Neurospora crassa NCU03803 Sorbitol utilization protein SOU2

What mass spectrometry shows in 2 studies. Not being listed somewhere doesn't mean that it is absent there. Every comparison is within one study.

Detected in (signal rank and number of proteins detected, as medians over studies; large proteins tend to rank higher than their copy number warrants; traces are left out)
mycelium  #830 of 3600 (1 study)
conidia  #1200 of 3600 (1 study)
cultured cells  #2100 of 3600 (1 study)